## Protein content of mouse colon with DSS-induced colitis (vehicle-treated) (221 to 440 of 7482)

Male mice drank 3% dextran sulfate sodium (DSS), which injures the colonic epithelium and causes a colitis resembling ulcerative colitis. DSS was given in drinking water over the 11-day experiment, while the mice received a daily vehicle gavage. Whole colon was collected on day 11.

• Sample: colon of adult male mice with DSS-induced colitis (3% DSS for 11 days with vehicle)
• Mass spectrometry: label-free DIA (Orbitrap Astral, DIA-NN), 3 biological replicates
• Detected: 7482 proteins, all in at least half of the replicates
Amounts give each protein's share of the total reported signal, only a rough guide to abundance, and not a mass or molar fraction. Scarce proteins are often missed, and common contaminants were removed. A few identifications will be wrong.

rank	gene	accession	share (ppm)
221	Eif4a1	P60843	630
222	Rps6	P62754	630
223	Cmpk1	Q9DBP5	630
224	Adh1	P00329	630
225	Rps5	P97461	630
226	Rack1	P68040	620
227	Txndc5	Q91W90	620
228	Pgam1	Q9DBJ1	620
229	Hp	Q61646	620
230	Mtatp8	P03930	610
231	Cox6c	Q9CPQ1	610
232	Kctd12	Q6WVG3	610
233	H2-K1	P01901	610
234	Rab15	Q8K386	610
235	Uqcrb	Q9D855	610
236	Mylk	Q6PDN3	610
237	Bgn	P28653	610
238	Anxa6	F8WIT2	610
239	Uchl3	Q9JKB1	600
240	Serpinh1	P19324	600
241	Taldo1	Q93092	600
242	Lcp1	Q61233	600
243	Prdx2	Q61171	600
244	Krt18	P05784	600
245	Anxa1	P10107	600
246	Hnrnpab	Q99020	600
247	Aldob	Q91Y97	600
248	Ca2	P00920	590
249	Wdr1	O88342	590
250	Itgb1	P09055	590
251	Atp5pb	Q9CQQ7	590
252	Rpl17	Q9CPR4	590
253	Vil1	Q62468	590
254	Serpina3k	A0A0R4J0I1	580
255	Actr3	Q99JY9	580
256	Rpl9	P51410	580
257	Ints7	A0A0R4J0E4	580
258	Hspa9	P38647	580
259	Serpinb1a	Q9D154	580
260	Rpap3	Q9D706	580
261	Tmed5	Q9CXE7	580
262	Mif	P34884	580
263	Gpi	P06745	580
264	Plec	Q9QXS1	570
265	Tnc	Q80YX1	570
266	B2m	P01887	570
267	Lrrc59	Q922Q8	560
268	Cox5b	P19536	560
269	Pcbp1	P60335	560
270	Ncl	P09405	550
271	Rap1b	Q99JI6	550
272	Rps11	P62281	550
273	Hint1	P70349	540
274	Uqcrc1	Q9CZ13	540
275	Ssr1	Q9CY50	540
276	Rpl27a	P14115	530
277	Rps7	P62082	530
278	Clic1	Q9Z1Q5	530
279	Erh	P84089	530
280	Inpp1	P49442	530
281	Anxa4	P97429	530
282	Tnnc2	P20801	530
283	Rpl13	P47963	530
284	Gsn	P13020	530
285	Aco2	Q99KI0	520
286	Pdia4	P08003	520
287	Pycard	Q9EPB4	520
288	Rps12	P63323	520
289	Rps9	Q6ZWN5	510
290	Arf1	P84078	510
291	Atp5pf	P97450	510
292	Ywhaq	P68254	510
293	Ppp2r1a	Q76MZ3	510
294	Sri	Q6P069	500
295	Rps16	P14131	500
296	Arpc4	P59999	500
297	Ezr	P26040	490
298	Rpl7a	P12970	490
299	Sumo2	P61957	490
300	Nmes1	Q810Q5	490
301	Etfa	Q99LC5	490
302	Rps17	P63276	490
303	Ube2l3	P68037	490
304	Muc2	Q80Z19	480
305	Gfpt1	P47856	480
306	Hsp90aa1	P07901	480
307	Atp5mf	P56135	480
308	Tln1	P26039	480
309	Tubal3	Q3UX10	470
310	Rbm3	O89086	470
311	Gbp2	Q9Z0E6	470
312	Ssr4	Q62186	470
313	Rps21	Q9CQR2	470
314	Picalm	Q7M6Y3	470
315	Rps15a	P62245	470
316	Npm1	Q61937	470
317	Rpl19	P84099	470
318	Eea1	Q8BL66	470
319	Cndp2	Q9D1A2	460
320	Hnrnpd	Q60668	460
321	Uso1	Q9Z1Z0	460
322	Hadhb	Q99JY0	460
323	Ndufa4	Q62425	460
324	Arpc5	Q9CPW4	460
325	Ptbp1	P17225	460
326	Set	Q9EQU5	450
327	Sec61b	Q9CQS8	450
328	Idh2	P54071	450
329	Clcc1	Q99LI2	450
330	Dsp	E9Q557	450
331	Idh1	O88844	450
332	Amy2a5	P00688	450
333	Celf1	P28659	440
334	Nans	Q99J77	440
335	Ngly1	Q9JI78	440
336	Rpl14	Q9CR57	440
337	Cdh17	Q9R100	440
338	Rpn1	Q91YQ5	440
339	Rps10	P63325	440
340	Fbl	P35550	440
341	Pgm5	Q8BZF8	440
342	Arpc3	Q9JM76	440
343	Scrib	Q80U72	440
344	Ptges3	Q9R0Q7	440
345	Rtn3	Q9ES97	440
346	Acat1	Q8QZT1	440
347	Pebp1	P70296	440
348	Capzb	A2AMW0	440
349	Smc4	Q8CG47	440
350	Rpl13a	P19253	430
351	Cox6b1	P56391	430
352	Krt20	Q9D312	430
353	Slc25a4	P48962	430
354	Cyp20a1	Q8BKE6	430
355	Ap2a1	P17426	430
356	Rac2	Q05144	430
357	Acadvl	P50544	430
358	Trim56	Q80VI1	430
359	Srsf2	Q62093	430
360	Rhoa	Q9QUI0	420
361	Col6a3	E9PWQ3	420
362	Gpx1	P11352	420
363	Cyc1	Q9D0M3	420
364	Aldh1b1	Q9CZS1	420
365	Hnrnpf	Q9Z2X1	420
366	S100a8	P27005	410
367	Cbr3	Q8K354	410
368	Akr1e2	Q9DCT1	410
369	Dpysl2	O08553	410
370	Pura	P42669	410
371	Rab7a	P51150	410
372	Atp5f1c	Q91VR2	410
373	Arpc1b	Q9WV32	410
374	Ehd2	Q8BH64	410
375	C3	P01027	410
376	Ddx1	Q91VR5	410
377	Sqor	Q9R112	400
378	Stat1	A0A087WSP5	400
379	Uba1	Q02053	400
380	Acadl	A0A0R4J083	400
381	H2-D1	G3UZP7	400
382	Atp5mk	Q78IK2	400
383	Rpl7	P14148	400
384	Rpl23a	P62751	400
385	Rpl26	P61255	400
386	Rpl6	P47911	400
387	Fhl1	A2AEX8	400
388	Cotl1	Q9CQI6	400
389	Ube2n	P61089	390
390	Tmed9	Q99KF1	390
391	Rpl4	Q9D8E6	390
392	Fga	E9PV24	390
393	Gpa33	Q9JKA5	390
394	Fam3d	P97805	390
395	Gmds	Q8K0C9	390
396	Ddx5	Q61656	390
397	Srsf7	Q8BL97	390
398	Iqgap2	Q3UQ44	380
399	Casp8	O89110	380
400	Gcc2	Q8CHG3	380
401	Lap3	Q9CPY7	380
402	Eef1g	Q9D8N0	380
403	Sfpq	Q8VIJ6	380
404	Atp5if1	E9PV44	380
405	Clec4a1	Q80UI7	380
406	Macroh2a2	Q8CCK0	380
407	Prpf3	Q922U1	380
408	Stim2	P83093	380
409	Coro1c	Q9WUM4	380
410	Uck2	Q99PM9	380
411	Rpl23	P62830	370
412	Ralgapb	A2ACC6	370
413	Abcb6	Q9DC29	370
414	Rpl3	P27659	370
415	Pepd	Q11136	370
416	Sod2	P09671	370
417	Pa2g4	P50580	370
418	Anxa3	O35639	370
419	Ctsd	P18242	370
420	Ywhah	P68510	370
421	Ddost	O54734	370
422	Pdlim7	Q3TJD7	370
423	Igkv1-117	A0A140T8M0	370
424	Arhgdib	Q61599	360
425	Psma7	Q9Z2U0	360
426	Iqgap1	Q9JKF1	360
427	Hsd17b4	P51660	360
428	H1-0	P10922	360
429	Ide	Q8CGB9	360
430	Rras	P10833	360
431	Idh3a	Q9D6R2	360
432	Serpinb6	Q60854	360
433	Tbcb	Q9D1E6	350
434	Mapk3	Q63844	350
435	Dars1	Q922B2	350
436	Tpm4	Q6IRU2	350
437	Rpl24	Q8BP67	350
438	Selenbp1	P17563	350
439	Hnrnph1	O35737	350
440	Col1a1	P11087	350